Title: lman2lb (Lectin, mannose-binding 2-like b) in Danio rerio [F2Z4T7]

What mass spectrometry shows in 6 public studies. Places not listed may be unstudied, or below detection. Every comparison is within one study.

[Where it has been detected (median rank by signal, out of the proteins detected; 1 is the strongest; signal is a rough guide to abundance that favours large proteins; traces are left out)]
liver  no. 1400 of 5200 (1 study)
endothelial cells  no. 1100 of 2000 (1 study)
PAC2 cells  no. 2300 of 6400 (1 study)
larva  no. 2600 of 6000 (1 study)
sperm  no. 2400 of 4700 (1 study)
larval trunk  no. 3200 of 5700 (1 study)

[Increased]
zebrafish PAC2 embryonic cell line cultured cells | day 28 (late stationary phase) vs day 4 (early exponential phase) | 2-fold (n=3)